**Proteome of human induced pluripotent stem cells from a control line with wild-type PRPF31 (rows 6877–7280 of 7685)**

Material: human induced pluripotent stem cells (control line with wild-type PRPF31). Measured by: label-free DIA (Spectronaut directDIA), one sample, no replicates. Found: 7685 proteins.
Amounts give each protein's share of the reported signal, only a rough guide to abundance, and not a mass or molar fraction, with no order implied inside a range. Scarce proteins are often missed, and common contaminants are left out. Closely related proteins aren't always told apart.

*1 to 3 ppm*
gene	name
ABAT	4-aminobutyrate aminotransferase, mitochondrial
ABTB3	Ankyrin repeat- and BTB/POZ domain-containing protein 3
ACVR1B	Activin receptor type-1B
ACVR2A	Activin receptor type-2A
ADAMTS19	A disintegrin and metalloproteinase with thrombospondin motifs 19
ADAMTS7	A disintegrin and metalloproteinase with thrombospondin motifs 7
ADAT1	tRNA-specific adenosine deaminase 1
ADCY3	Adenylate cyclase type 3
AEBP1	Adipocyte enhancer-binding protein 1
AIFM2	Ferroptosis suppressor protein 1
AKAP11	A-kinase anchor protein 11
ANKMY2	Ankyrin repeat and MYND domain-containing protein 2
ANTXR2	Anthrax toxin receptor 2
AP1S3	AP-1 complex subunit sigma-3
AP5S1	AP-5 complex subunit sigma-1
APBA2	Amyloid-beta A4 precursor protein-binding family A member 2
ARHGAP23	Rho GTPase-activating protein 23
ARHGAP26	Rho GTPase-activating protein 26
ARHGAP42	Rho GTPase-activating protein 42
ASAP2	Arf-GAP with SH3 domain, ANK repeat and PH domain-containing protein 2
ASB6	Ankyrin repeat and SOCS box protein 6
ASB9	Ankyrin repeat and SOCS box protein 9
ASNSD1	Asparagine synthetase domain-containing protein 1
ASTE1	Single-strand DNA endonuclease ASTE1
ATF6B	Cyclic AMP-dependent transcription factor ATF-6 beta
ATF7	Cyclic AMP-dependent transcription factor ATF-7
ATG4A	Cysteine protease ATG4A
ATP6V1G2	V-type proton ATPase subunit G 2
ATRIP	ATR-interacting protein
ATXN1L	Ataxin-1-like
AZI2	5-azacytidine-induced protein 2
B3GALT1	Beta-1,3-galactosyltransferase 1
BANP	Protein BANP
BBS4	BBSome complex member BBS4
BCAP29	B-cell receptor-associated protein 29
BCL11A	BCL11 transcription factor A
BCORL1	BCL-6 corepressor-like protein 1
BLTP2	Bridge-like lipid transfer protein family member 2
BOLA3	BolA-like protein 3
BORCS5	BLOC-1-related complex subunit 5
BRINP1	BMP/retinoic acid-inducible neural-specific protein 1
BRMS1	Breast cancer metastasis-suppressor 1
BTBD9	BTB/POZ domain-containing protein 9
C12orf57	Protein C10
C1orf159	Uncharacterized protein C1orf159
C2CD2	C2 domain-containing protein 2
CADPS	Calcium-dependent secretion activator 1
CASD1	N-acetylneuraminate (7)9-O-acetyltransferase
CAT	Catalase
CBR4	3-oxoacyl-[acyl-carrier-protein] reductase
CCDC28A	Coiled-coil domain-containing protein 28A
CCDC8	Coiled-coil domain-containing protein 8
CCP110	Centriolar coiled-coil protein of 110 kDa
CDC25A	M-phase inducer phosphatase 1
CDCA7	Cell division cycle-associated protein 7
CDR2L	Cerebellar degeneration-related protein 2-like
CEP68	Centrosomal protein of 68 kDa
CEP83	Centrosomal protein of 83 kDa
CFAP45	Cilia- and flagella-associated protein 45
CFAP97	Cilia- and flagella-associated protein 97
CHCHD7	Coiled-coil-helix-coiled-coil-helix domain-containing protein 7
CHD9	Chromodomain-helicase-DNA-binding protein 9
CHFR	E3 ubiquitin-protein ligase CHFR
CHST6	Carbohydrate sulfotransferase 6
CINP	Cyclin-dependent kinase 2-interacting protein
CLASRP	CLK4-associating serine/arginine rich protein
CLIP3	CAP-Gly domain-containing linker protein 3
CLMN	Calmin
CNST	Consortin
COMTD1	Catechol O-methyltransferase domain-containing protein 1
COQ2	4-hydroxybenzoate polyprenyltransferase, mitochondrial
CORO2B	Coronin-2B
CPT1A	Carnitine O-palmitoyltransferase 1, liver isoform
CRACD	Capping protein-inhibiting regulator of actin dynamics
CRTC2	CREB-regulated transcription coactivator 2
CSRP1	Cysteine and glycine-rich protein 1
D2HGDH	D-2-hydroxyglutarate dehydrogenase, mitochondrial
DCAF10	DDB1- and CUL4-associated factor 10
DCAF12L1	DDB1- and CUL4-associated factor 12-like protein 1
DCBLD1	Discoidin, CUB and LCCL domain-containing protein 1
DENND11	DENN domain-containing protein 11
DGKA	Diacylglycerol kinase alpha
DGKE	Diacylglycerol kinase epsilon
DHRS3	Short-chain dehydrogenase/reductase 3
DIP2A	Disco-interacting protein 2 homolog A
DMXL2	DmX-like protein 2
DNAJC16	DnaJ homolog subfamily C member 16
DOP1A	Protein DOP1A
DPP8	Dipeptidyl peptidase 8
DTD2	D-aminoacyl-tRNA deacylase 2
EDNRB	Endothelin receptor type B
EEF1AKMT2	EEF1A lysine methyltransferase 2
EEF1AKMT4	EEF1A lysine methyltransferase 4
EFR3B	Protein EFR3 homolog B
ENDOD1	Endonuclease domain-containing 1 protein
ENGASE	Cytosolic endo-beta-N-acetylglucosaminidase
ENTPD6	Ectonucleoside triphosphate diphosphohydrolase 6
ERBB3	Receptor tyrosine-protein kinase erbB-3
ESRRA	Steroid hormone receptor ERR1
EVI5	Ecotropic viral integration site 5 protein homolog
EXOC6	Exocyst complex component 6
FAIM	Fas apoptotic inhibitory molecule 1
FAM111A	Serine protease FAM111A
FAM83B	Protein FAM83B
FANCM	Fanconi anemia group M protein
FAT3	Protocadherin Fat 3
FBH1	F-box DNA helicase 1
FBLN1	Fibulin-1
FBXL6	F-box/LRR-repeat protein 6
FBXW8	F-box/WD repeat-containing protein 8
FCSK	L-fucose kinase
FEM1A	Protein fem-1 homolog A
FGFR4	Fibroblast growth factor receptor 4
FHIP2B	FHF complex subunit HOOK-interacting protein 2B
FOXA3	Hepatocyte nuclear factor 3-gamma
FOXO3B	Forkhead box protein O3B
FOXP4	Forkhead box protein P4
FRA10AC1	Protein FRA10AC1
FRMD8	FERM domain-containing protein 8
FUT1	Galactoside alpha-(1,2)-fucosyltransferase 1
GALNT12	Polypeptide N-acetylgalactosaminyltransferase 12
GALNT16	Polypeptide N-acetylgalactosaminyltransferase 16
GALNT3	Polypeptide N-acetylgalactosaminyltransferase 3
GALNT6	Polypeptide N-acetylgalactosaminyltransferase 6
GGNBP2	Gametogenetin-binding protein 2
GID4	Glucose-induced degradation protein 4 homolog
GLCCI1	Glucocorticoid-induced transcript 1 protein
GSDME	Gasdermin-E
GTF2IRD1	General transcription factor II-I repeat domain-containing protein 1
GZF1	GDNF-inducible zinc finger protein 1
HAPLN3	Hyaluronan and proteoglycan link protein 3
HAS3	Hyaluronan synthase 3
HDAC5	Histone deacetylase 5
HDDC3	Guanosine-3',5'-bis(diphosphate) 3'-pyrophosphohydrolase MESH1
HELB	DNA helicase B
HIGD2A	HIG1 domain family member 2A, mitochondrial
HLA-DRA	HLA class II histocompatibility antigen, DR alpha chain
HOMEZ	Homeobox and leucine zipper protein Homez
HRC	Sarcoplasmic reticulum histidine-rich calcium-binding protein
HSPA12A	Heat shock 70 kDa protein 12A
IFT57	Intraflagellar transport protein 57 homolog
IFT70A	Intraflagellar transport protein 70A
IL17RA	Interleukin-17 receptor A
IL27RA	Interleukin-27 receptor subunit alpha
INO80B	INO80 complex subunit B
IP6K1	Inositol hexakisphosphate kinase 1
ITGA3	Integrin alpha-3
ITGB3BP	Centromere protein R
ITGB4	Integrin beta-4
JPH1	Junctophilin-1
JRK	Jerky protein homolog
KALRN	Kalirin
KANSL1	KAT8 regulatory NSL complex subunit 1
KATNBL1	KATNB1-like protein 1
KAZN	Kazrin
KBTBD2	Kelch repeat and BTB domain-containing protein 2
KCTD5	BTB/POZ domain-containing protein KCTD5
KCTD6	BTB/POZ domain-containing protein KCTD6
KDM1B	Lysine-specific histone demethylase 2
KDM4C	Lysine-specific demethylase 4C
KHDRBS2	KH domain-containing, RNA-binding, signal transduction-associated protein 2
KIAA1549	UPF0606 protein KIAA1549
KIAA1586	E3 SUMO-protein ligase KIAA1586
KIAA1958	Uncharacterized protein KIAA1958
KIF16B	Kinesin-like protein KIF16B
KIT	Mast/stem cell growth factor receptor Kit
KLHDC2	Kelch domain-containing protein 2
KLHL25	Kelch-like protein 25
LARP6	La-related protein 6
LATS1	Serine/threonine-protein kinase LATS1
LETMD1	LETM1 domain-containing protein 1
LGR4	Leucine-rich repeat-containing G-protein coupled receptor 4
LIN9	Protein lin-9 homolog
LOC122526780	Uncharacterized protein
LPCAT2	Lysophosphatidylcholine acyltransferase 2
LTO1	Protein LTO1 homolog
LYRM2	LYR motif-containing protein 2
LYSMD2	LysM and putative peptidoglycan-binding domain-containing protein 2
MAF1	Repressor of RNA polymerase III transcription MAF1 homolog
MANEA	Glycoprotein endo-alpha-1,2-mannosidase
MAP3K1	Mitogen-activated protein kinase kinase kinase 1
MAP3K3	Mitogen-activated protein kinase kinase kinase 3
MAPK13	Mitogen-activated protein kinase 13
MAPKAP1	Target of rapamycin complex 2 subunit MAPKAP1
MARCHF7	E3 ubiquitin-protein ligase MARCHF7
MARK4	MAP/microtubule affinity-regulating kinase 4
MARVELD2	MARVEL domain-containing protein 2
MCOLN1	Mucolipin-1
MED21	Mediator of RNA polymerase II transcription subunit 21
MED31	Mediator of RNA polymerase II transcription subunit 31
MEF2D	Myocyte-specific enhancer factor 2D
MEGF8	Multiple epidermal growth factor-like domains protein 8
MFHAS1	Malignant fibrous histiocytoma-amplified sequence 1
MFSD1	Lysosomal dipeptide transporter MFSD1
MINDY1	Ubiquitin carboxyl-terminal hydrolase MINDY-1
MIS12	Protein MIS12 homolog
MKNK2	MAP kinase-interacting serine/threonine-protein kinase 2
MKRN2	E3 ubiquitin-protein ligase makorin-2
MLYCD	Malonyl-CoA decarboxylase, mitochondrial
MMAA	Methylmalonic aciduria type A protein, mitochondrial
MMADHC	Cobalamin trafficking protein CblD
MOB3A	MOB kinase activator 3A
MON1A	Vacuolar fusion protein MON1 homolog A
MOXD1	DBH-like monooxygenase protein 1
MRC2	C-type mannose receptor 2
MRTFB	Myocardin-related transcription factor B
MT-CO1	Cytochrome c oxidase subunit 1
MTFR1L	Mitochondrial fission regulator 1-like
MTSS2	Protein MTSS 2
MYO5B	Unconventional myosin-Vb
MYO9A	Unconventional myosin-IXa
NDOR1	NADPH-dependent diflavin oxidoreductase 1
NDST1	Bifunctional heparan sulfate N-deacetylase/N-sulfotransferase 1
NDUFAF5	Arginine-hydroxylase NDUFAF5, mitochondrial
NFATC3	Nuclear factor of activated T-cells, cytoplasmic 3
NGFR	Tumor necrosis factor receptor superfamily member 16
NRDE2	Nuclear exosome regulator NRDE2
NUDT19	Acyl-coenzyme A diphosphatase NUDT19
OTUD5	OTU domain-containing protein 5
PAAT	ATPase PAAT
PCDHA11	Protocadherin alpha-11
PCMTD2	Protein-L-isoaspartate O-methyltransferase domain-containing protein 2
PDLIM2	PDZ and LIM domain protein 2
PEX7	Peroxisomal targeting signal 2 receptor
PGAP1	GPI inositol-deacylase
PGBD5	PiggyBac transposable element-derived protein 5
PGGHG	Protein-glucosylgalactosylhydroxylysine glucosidase
PHC2	Polyhomeotic-like protein 2
PHETA2	Sesquipedalian-2
PHYH	Phytanoyl-CoA dioxygenase, peroxisomal
PKNOX1	Homeobox protein PKNOX1
PLCB4	1-phosphatidylinositol 4,5-bisphosphate phosphodiesterase beta-4
PLCD3	1-phosphatidylinositol 4,5-bisphosphate phosphodiesterase delta-3
PLEKHA7	Pleckstrin homology domain-containing family A member 7
PLEKHF2	Pleckstrin homology domain-containing family F member 2
PLGRKT	Plasminogen receptor (KT)
PNKD	Probable thioesterase PNKD
PNMA3	Paraneoplastic antigen Ma3
PODXL2	Podocalyxin-like protein 2
POLL	DNA polymerase lambda
POLR1H	DNA-directed RNA polymerase I subunit RPA12
POMT1	Protein O-mannosyl-transferase 1
PPP1R16B	Protein phosphatase 1 regulatory inhibitor subunit 16B
PPP1R37	Protein phosphatase 1 regulatory subunit 37
PPP2R3B	Serine/threonine-protein phosphatase 2A regulatory subunit B'' subunit beta
PPP2R3C	Serine/threonine-protein phosphatase 2A regulatory subunit B'' subunit gamma
PRKACA	cAMP-dependent protein kinase catalytic subunit alpha
PTPRJ	Receptor-type tyrosine-protein phosphatase eta
PURA	Transcriptional activator protein Pur-alpha
PUSL1	tRNA pseudouridine synthase-like 1
PXK	PX domain-containing protein kinase-like protein
RAB15	Ras-related protein Rab-15
RAC1	Ras-related C3 botulinum toxin substrate 1
RAD9A	Cell cycle checkpoint control protein RAD9A
RALGAPA2	Ral GTPase-activating protein subunit alpha-2
RAP1GAP	Rap1 GTPase-activating protein 1
RDH10	Retinol dehydrogenase 10
REPIN1	DNA-binding protein REPIN1
REST	RE1-silencing transcription factor
RFFL	E3 ubiquitin-protein ligase rififylin
RFX5	DNA-binding protein RFX5
RIC1	Guanine nucleotide exchange factor subunit RIC1
RILPL1	RILP-like protein 1
RMC1	Regulator of MON1-CCZ1 complex
RND2	Rho-related GTP-binding protein RhoN
RNF10	E3 ubiquitin-protein ligase RNF10
RNF130	E3 ubiquitin-protein ligase RNF130
RNF14	E3 ubiquitin-protein ligase RNF14
RNF170	E3 ubiquitin-protein ligase RNF170
RNF26	E3 ubiquitin-protein ligase RNF26
RNF4	E3 ubiquitin-protein ligase RNF4
RNF41	E3 ubiquitin-protein ligase NRDP1
RPGR	X-linked retinitis pigmentosa GTPase regulator
RSPRY1	RING finger and SPRY domain-containing protein 1
RUFY2	RUN and FYVE domain-containing protein 2
S100A6	Protein S100-A6
SARAF	Store-operated calcium entry-associated regulatory factor
SARDH	Sarcosine dehydrogenase, mitochondrial
SARG	Specifically androgen-regulated gene protein
SATB1	DNA-binding protein SATB1
SCAND1	SCAN domain-containing protein 1
SDSL	Serine dehydratase-like
SEL1L3	Protein sel-1 homolog 3
SELENOM	Selenoprotein M
SEMA4D	Semaphorin-4D
SEMA7A	Semaphorin-7A
SERGEF	Secretion-regulating guanine nucleotide exchange factor
SETD1B	Histone-lysine N-methyltransferase SETD1B
SETD6	N-lysine methyltransferase SETD6
SFMBT1	Scm-like with four MBT domains protein 1
SGO1	Shugoshin 1
SH2B1	SH2B adapter protein 1
SH3YL1	SH3 domain-containing YSC84-like protein 1
SHROOM3	Protein Shroom3
SLC27A6	Long-chain fatty acid transport protein 6
SLC35E2B	Solute carrier family 35 member E2B
SLC39A6	Zinc transporter ZIP6
SLC6A15	Sodium-dependent neutral amino acid transporter B(0)AT2
SLC9A8	Sodium/hydrogen exchanger 8
SMYD4	Protein-lysine N-methyltransferase SMYD4
SNX11	Sorting nexin-11
SNX13	Sorting nexin-13
SOAT1	Sterol O-acyltransferase 1
SOWAHC	Ankyrin repeat domain-containing protein SOWAHC
SPIRE1	Protein spire homolog 1
SPNS1	Protein spinster homolog 1
SPOP	Speckle-type POZ protein
SREK1IP1	Protein SREK1IP1
STARD10	START domain-containing protein 10
STK32C	Serine/threonine-protein kinase 32C
STYX	Serine/threonine/tyrosine-interacting protein
TAF9B	Transcription initiation factor TFIID subunit 9B
TAP1	Antigen peptide transporter 1
TAPT1	Transmembrane anterior posterior transformation protein 1 homolog
TBC1D8B	TBC1 domain family member 8B
TEPSIN	AP-4 complex accessory subunit Tepsin
TEX2	Testis-expressed protein 2
TGFB1I1	Transforming growth factor beta-1-induced transcript 1 protein
TGFBRAP1	Transforming growth factor-beta receptor-associated protein 1
THEM4	Acyl-coenzyme A thioesterase THEM4
THUMPD2	U6 snRNA (guanine-N(2))-methyltransferase THUMPD2
TIGD2	Tigger transposable element-derived protein 2
TMEM126B	Complex I assembly factor TMEM126B, mitochondrial
TMEM128	Transmembrane protein 128
TMEM129	E3 ubiquitin-protein ligase TM129
TMEM132B	Transmembrane protein 132B
TMEM135	Transmembrane protein 135
TMEM161A	Transmembrane protein 161A
TMEM222	Transmembrane protein 222
TMEM39A	Transmembrane protein 39A
TMEM47	Transmembrane protein 47
TNRC6A	Trinucleotide repeat-containing gene 6A protein
TOB2	Protein Tob2
TOPORS	E3 ubiquitin-protein ligase Topors
TRAF4	TNF receptor-associated factor 4
TRAF5	TNF receptor-associated factor 5
TRAF7	E3 ubiquitin-protein ligase TRAF7
TRAPPC2/TRAPPC2B	Trafficking protein particle complex subunit 2
TRAPPC6A	Trafficking protein particle complex subunit 6A
TRDMT1	tRNA (cytosine(38)-C(5))-methyltransferase
TRERF1	Transcriptional-regulating factor 1
TRIAP1	TP53-regulated inhibitor of apoptosis 1
TRIM13	E3 ubiquitin-protein ligase TRIM13
TRMT44	Probable tRNA (uracil-O(2)-)-methyltransferase
TRMU	Mitochondrial tRNA-specific 2-thiouridylase 1
TRO	Trophinin
TSPAN15	Tetraspanin-15
TSPAN33	Tetraspanin-33
TTC12	Tetratricopeptide repeat protein 12
TTC13	Tetratricopeptide repeat protein 13
TTC7A	Tetratricopeptide repeat protein 7A
TTLL4	Tubulin monoglutamylase TTLL4
TUBGCP5	Gamma-tubulin complex component 5
TULP3	Tubby-related protein 3
TXNDC16	Thioredoxin domain-containing protein 16
TYW3	tRNA wybutosine-synthesizing protein 3 homolog
UAP1L1	UDP-N-acetylhexosamine pyrophosphorylase-like protein 1
UBR3	E3 ubiquitin-protein ligase UBR3
UNC5B	Netrin receptor UNC5B
UNC5D	Netrin receptor UNC5D
USP30	Ubiquitin carboxyl-terminal hydrolase 30
USP33	Ubiquitin carboxyl-terminal hydrolase 33
USP43	Ubiquitin carboxyl-terminal hydrolase 43
UTF1	Undifferentiated embryonic cell transcription factor 1
UVRAG	UV radiation resistance-associated gene protein
VAV1	Proto-oncogene vav
VAV3	Guanine nucleotide exchange factor VAV3
VLDLR	Very low-density lipoprotein receptor
VWA1	von Willebrand factor A domain-containing protein 1
WDR53	WD repeat-containing protein 53
WDR83	WD repeat domain-containing protein 83
WDSUB1	WD repeat, SAM and U-box domain-containing protein 1
WHR1	Winged helix repair factor 1
WWC2	Protein WWC2
WWC3	Protein WWC3
YPEL5	Protein yippee-like 5
ZBTB39	Zinc finger and BTB domain-containing protein 39
ZBTB48	Zinc finger and BTB domain-containing protein 48
ZCCHC7	Zinc finger CCHC domain-containing protein 7
ZFHX2	Zinc finger homeobox protein 2
ZFP62	Zinc finger protein 62 homolog
ZFP91	E3 ubiquitin-protein ligase ZFP91
ZFTRAF1	Zinc finger TRAF-type-containing protein 1
ZFYVE21	Zinc finger FYVE domain-containing protein 21
ZFYVE27	Protrudin
ZIK1	Zinc finger protein interacting with ribonucleoprotein K
ZKSCAN4	Zinc finger protein with KRAB and SCAN domains 4
ZMYND19	Zinc finger MYND domain-containing protein 19
ZNF101	Zinc finger protein 101
ZNF140	Zinc finger protein 140
ZNF148	Zinc finger protein 148
ZNF280B	Zinc finger protein 280B
ZNF286A	Zinc finger protein 286A
ZNF398	Zinc finger protein 398
ZNF496	Zinc finger protein 496
ZNF576	Zinc finger protein 576
ZNF655	Zinc finger protein 655
ZNF672	Zinc finger protein 672
ZNF730	Putative zinc finger protein 730
ZNF850	Zinc finger protein 850
ZNF892	Zinc finger protein 892
ZSCAN25	Zinc finger and SCAN domain-containing protein 25
ZSWIM9	Uncharacterized protein ZSWIM9
ZZZ3	ZZ-type zinc finger-containing protein 3